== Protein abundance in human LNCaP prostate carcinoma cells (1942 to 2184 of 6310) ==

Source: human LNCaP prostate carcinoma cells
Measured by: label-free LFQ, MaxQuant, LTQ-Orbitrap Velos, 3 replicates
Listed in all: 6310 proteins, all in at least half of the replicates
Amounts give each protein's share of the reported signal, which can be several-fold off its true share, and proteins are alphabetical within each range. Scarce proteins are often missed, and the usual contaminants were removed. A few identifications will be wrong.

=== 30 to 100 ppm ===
gene,name
AARSD1,Alanyl-tRNA editing protein Aarsd1
ACAD10,Acyl-CoA dehydrogenase family member 10
ACTL6A,Actin-like protein 6A
ACTR1A,Alpha-centractin
ADD3,Gamma-adducin
AKT1,RAC-alpha serine/threonine-protein kinase
AP2A1,AP-2 complex subunit alpha-1
AP3B1,AP-3 complex subunit beta-1
ARF5,ADP-ribosylation factor 5
ARFGEF1,Brefeldin A-inhibited guanine nucleotide-exchange protein 1
ARL2,ADP-ribosylation factor-like protein 2
ARPC1A,Actin-related protein 2/3 complex subunit 1A
ARPC1B,Actin-related protein 2/3 complex subunit 1B
ATE1,Arginyl-tRNA--protein transferase 1
ATOX1,Copper transport protein ATOX1
ATP13A1,Endoplasmic reticulum transmembrane helix translocase
ATP6V0A1,V-type proton ATPase 116 kDa subunit a 1
ATP6V1C1,V-type proton ATPase subunit C 1
B4DN80,Peptidyl-prolyl cis-trans isomerase
BCKDK,Branched-chain alpha-ketoacid dehydrogenase kinase
BLMH,Bleomycin hydrolase
BOLA2,BolA-like protein 2
BYSL,Bystin
C8orf82,UPF0598 protein C8orf82
CAB39L,Calcium-binding protein 39-like
CAPRIN1,Caprin-1
CBX8,Chromobox protein homolog 8
CCDC6,Coiled-coil domain-containing protein 6
CDC42BPB,Serine/threonine-protein kinase MRCK beta
CHAMP1,Chromosome alignment-maintaining phosphoprotein 1
CHD3,Chromodomain-helicase-DNA-binding protein 3
CLCN3,H(+)/Cl(-) exchange transporter 3
CLTA,Clathrin light chain A
CLYBL,"Citramalyl-CoA lyase, mitochondrial"
COG4,Conserved oligomeric Golgi complex subunit 4
COG5,Conserved oligomeric Golgi complex subunit 5
COPS7A,COP9 signalosome complex subunit 7a
COX7A2L,"Cytochrome c oxidase subunit 7A2-like, mitochondrial"
COX7C,"Cytochrome c oxidase subunit 7C, mitochondrial"
CPSF2,Cleavage and polyadenylation specificity factor subunit 2
CRKL,Crk-like protein
DCAF13,DDB1- and CUL4-associated factor 13
DCK,Deoxycytidine kinase
DDX41,Probable ATP-dependent RNA helicase DDX41
DIABLO,Diablo IAP-binding mitochondrial protein
DIDO1,Death-inducer obliterator 1
DLG3,Disks large homolog 3
DNAJB11,DnaJ homolog subfamily B member 11
DNAJC19,Mitochondrial import inner membrane translocase subunit TIM14
DNAJC7,DnaJ homolog subfamily C member 7
DNASE2,Deoxyribonuclease-2-alpha
DNMT1,DNA (cytosine-5)-methyltransferase 1
DOCK7,Dedicator of cytokinesis protein 7
DRAP1,Dr1-associated corepressor
DTNB,Dystrobrevin beta
DTYMK,Thymidylate kinase
EDF1,Endothelial differentiation-related factor 1
EFL1,Elongation factor-like GTPase 1
EHD4,EH domain-containing protein 4
EIF2B1,Translation initiation factor eIF2B subunit alpha
EIF4B,Eukaryotic translation initiation factor 4B
EPS15,Epidermal growth factor receptor substrate 15
EWSR1,RNA-binding protein EWS
EXOC2,Exocyst complex component 2
EXOG,"Nuclease EXOG, mitochondrial"
EXOSC9,Exosome complex component RRP45
FADS2,Acyl-CoA 6-desaturase
FAM50A,Protein FAM50A
FDFT1,Squalene synthase
FKBP1A,Peptidyl-prolyl cis-trans isomerase FKBP1A
FKBP8,Peptidyl-prolyl cis-trans isomerase FKBP8
FYCO1,FYVE and coiled-coil domain-containing protein 1
GLYATL1,Glycine N-acyltransferase-like protein 1
GOLGA3,Golgin subfamily A member 3
GOLGA4,Golgin subfamily A member 4
GOLPH3L,Golgi phosphoprotein 3-like
GOLT1B,Vesicle transport protein GOT1B
GORASP2,Golgi reassembly-stacking protein 2
GSTT2,Glutathione S-transferase theta-2
GSTZ1,Maleylacetoacetate isomerase
GTF2E1,General transcription factor IIE subunit 1
GTF2F2,General transcription factor IIF subunit 2
GTF3C4,General transcription factor 3C polypeptide 4
GUF1,"Translation factor GUF1, mitochondrial"
H1-10,Histone H1.10
H6PD,GDH/6PGL endoplasmic bifunctional protein
HARS2,"Histidine--tRNA ligase, mitochondrial"
HAT1,Histone acetyltransferase type B catalytic subunit
HCCS,Holocytochrome c-type synthase
HEBP2,Heme-binding protein 2
HGS,Hepatocyte growth factor-regulated tyrosine kinase substrate
HID1,Protein HID1
HSD17B12,Very-long-chain 3-oxoacyl-CoA reductase
HSPA4L,Heat shock 70 kDa protein 4L
INTS1,Integrator complex subunit 1
IPO4,Importin-4
ITPA,Inosine triphosphate pyrophosphatase
JPT1,Jupiter microtubule associated homolog 1
LACTB,"Serine beta-lactamase-like protein LACTB, mitochondrial"
LAMC1,Laminin subunit gamma-1
LANCL2,LanC-like protein 2
LBR,Delta(14)-sterol reductase LBR
LIMA1,LIM domain and actin-binding protein 1
LIPA,Lysosomal acid lipase/cholesteryl ester hydrolase
LRRFIP1,Leucine-rich repeat flightless-interacting protein 1
LSG1,Large subunit GTPase 1 homolog
LUC7L3,Luc7-like protein 3
MAD1L1,Mitotic spindle assembly checkpoint protein MAD1
MAIP1,"m-AAA protease-interacting protein 1, mitochondrial"
MAN1B1,"Endoplasmic reticulum mannosyl-oligosaccharide 1,2-alpha-mannosidase"
MAN2A1,Alpha-mannosidase 2
MAP2K3,Dual specificity mitogen-activated protein kinase kinase 3
MAPK3,Mitogen-activated protein kinase 3
MCAT,"Malonyl-CoA-acyl carrier protein transacylase, mitochondrial"
MEMO1,Protein MEMO1
METTL16,RNA N(6)-adenosine-methyltransferase METTL16
MMAA,"Methylmalonic aciduria type A protein, mitochondrial"
MOB4,MOB-like protein phocein
MPHOSPH10,U3 small nucleolar ribonucleoprotein protein MPP10
MRPL22,Large ribosomal subunit protein uL22m
MRPL57,Large ribosomal subunit protein mL63
MRPS15,Small ribosomal subunit protein uS15m
MSRB2,"Methionine-R-sulfoxide reductase B2, mitochondrial"
MT-ND1,NADH-ubiquinone oxidoreductase chain 1
MTA2,Metastasis-associated protein MTA2
MTHFD1L,"Monofunctional C1-tetrahydrofolate synthase, mitochondrial"
MTHFS,5-formyltetrahydrofolate cyclo-ligase
MTX3,Metaxin-3
NAPA,Alpha-soluble NSF attachment protein
NCOA5,Nuclear receptor coactivator 5
NDUFAF2,NADH dehydrogenase [ubiquinone] 1 alpha subcomplex assembly factor 2
NDUFAF4,NADH dehydrogenase [ubiquinone] 1 alpha subcomplex assembly factor 4
NDUFB7,NADH dehydrogenase [ubiquinone] 1 beta subcomplex subunit 7
NDUFB8,"NADH dehydrogenase [ubiquinone] 1 beta subcomplex subunit 8, mitochondrial"
NFIC,Nuclear factor 1 C-type
NOL10,Nucleolar protein 10
NOL11,Nucleolar protein 11
NSRP1,Nuclear speckle splicing regulatory protein 1
NTPCR,Cancer-related nucleoside-triphosphatase
NUDT9,"ADP-ribose pyrophosphatase, mitochondrial"
NUP58,Nucleoporin p58/p45
NUP88,Nuclear pore complex protein Nup88
OMA1,"Metalloendopeptidase OMA1, mitochondrial"
PARL,"Presenilin-associated rhomboid-like protein, mitochondrial"
PFDN2,Prefoldin subunit 2
PGGT1B,Geranylgeranyl transferase type-1 subunit beta
PHF5A,PHD finger-like domain-containing protein 5A
PHF6,PHD finger protein 6
PHIP,PH-interacting protein
PITPNB,Phosphatidylinositol transfer protein beta isoform
PLAA,Phospholipase A-2-activating protein
PLOD3,Multifunctional procollagen lysine hydroxylase and glycosyltransferase LH3
PLS3,Plastin-3
POLR1F,DNA-directed RNA polymerase I subunit RPA43
POLR2H,"DNA-directed RNA polymerases I, II, and III subunit RPABC3"
POLR3B,DNA-directed RNA polymerase III subunit RPC2
PPFIBP1,Liprin-beta-1
PPIH,Peptidyl-prolyl cis-trans isomerase H
PPOX,Protoporphyrinogen oxidase
PPP6C,Serine/threonine-protein phosphatase 6 catalytic subunit
PREB,Guanine nucleotide-exchange factor SEC12
PSMD4,26S proteasome non-ATPase regulatory subunit 4
PSMF1,Proteasome inhibitor PI31 subunit
PTPMT1,Phosphatidylglycerophosphatase and protein-tyrosine phosphatase 1
PTPN23,Tyrosine-protein phosphatase non-receptor type 23
PUS1,Pseudouridylate synthase 1 homolog
Q5DNC6,Ser/thr protein kinase Emk1/MARK2 isoform EMK1A
QNG1,Queuosine 5'-phosphate N-glycosylase/hydrolase
RAB18,Ras-related protein Rab-18
RAB3GAP2,Rab3 GTPase-activating protein non-catalytic subunit
RAB5B,Ras-related protein Rab-5B
RALA,Ras-related protein Ral-A
RANBP6,Ran-binding protein 6
RBBP9,Serine hydrolase RBBP9
RBM28,RNA-binding protein 28
RBM34,RNA-binding protein 34
RBM42,RNA-binding protein 42
RIOX2,Ribosomal oxygenase 2
RMDN3,Regulator of microtubule dynamics protein 3
RNF213,E3 ubiquitin-protein ligase RNF213
ROCK2,Rho-associated protein kinase 2
RPA2,Replication protein A 32 kDa subunit
RPL37A,Large ribosomal subunit protein eL43
RPS6KA1,Ribosomal protein S6 kinase alpha-1
RRP1,Ribosomal RNA processing protein 1 homolog A
RUSF1,RUS family member 1
SEC11C,Signal peptidase complex catalytic subunit SEC11C
SEC24D,Protein transport protein Sec24D
SETD7,Histone-lysine N-methyltransferase SETD7
SFXN4,Sideroflexin-4
SGSH,N-sulphoglucosamine sulphohydrolase
SH3GL1,Endophilin-A2
SH3GLB1,Endophilin-B1
SIRT5,"NAD-dependent protein deacylase sirtuin-5, mitochondrial"
SLC25A12,"Electrogenic aspartate/glutamate antiporter SLC25A12, mitochondrial"
SMAD2,Mothers against decapentaplegic homolog 2
SMG6,Telomerase-binding protein EST1A
SON,Protein SON
SPR,Sepiapterin reductase
SQSTM1,Sequestosome-1
SRPK2,SRSF protein kinase 2
SUGP2,SURP and G-patch domain-containing protein 2
SURF6,Surfeit locus protein 6
TAMM41,"Phosphatidate cytidylyltransferase, mitochondrial"
TARS3,"Threonine--tRNA ligase 2, cytoplasmic"
TBC1D24,TBC1 domain family member 24
TBL1XR1,F-box-like/WD repeat-containing protein TBL1XR1
TCOF1,Treacle protein
TFB2M,"Dimethyladenosine transferase 2, mitochondrial"
THEM4,Acyl-coenzyme A thioesterase THEM4
TMEM168,Transmembrane protein 168
TMX3,Protein disulfide-isomerase TMX3
TNKS1BP1,182 kDa tankyrase-1-binding protein
TOLLIP,Toll-interacting protein
TRA2B,Transformer-2 protein homolog beta
TRMT1,tRNA (guanine(26)-N(2))-dimethyltransferase
TVP23C,Golgi apparatus membrane protein TVP23 homolog C
TXN2,"Thioredoxin, mitochondrial"
UBE2D3/UBE2D2,Ubiquitin-conjugating enzyme E2 D3
UBE2O,(E3-independent) E2 ubiquitin-conjugating enzyme
UBE4A,Ubiquitin conjugation factor E4 A
UBE4B,Ubiquitin conjugation factor E4 B
UBXN1,UBX domain-containing protein 1
UBXN4,UBX domain-containing protein 4
UGP2,UTP--glucose-1-phosphate uridylyltransferase
UNC119B,Protein unc-119 homolog B
UPF2,Regulator of nonsense transcripts 2
USP24,Ubiquitin carboxyl-terminal hydrolase 24
UTP3,Something about silencing protein 10
VAC14,Protein VAC14 homolog
WDFY1,WD repeat and FYVE domain-containing protein 1
WDR5,WD repeat-containing protein 5
WDR55,WD repeat-containing protein 55
WDR82,WD repeat-containing protein 82
YBX1,Y-box-binding protein 1
YME1L1,ATP-dependent zinc metalloprotease YME1L1
YTHDC2,3'-5' RNA helicase YTHDC2
ZC3HC1,Zinc finger C3HC-type protein 1
ZCCHC8,Zinc finger CCHC domain-containing protein 8
ZFR,Zinc finger RNA-binding protein
ZMYM2,Zinc finger MYM-type protein 2
ZNF512,Zinc finger protein 512
ZRANB2,Zinc finger Ran-binding domain-containing protein 2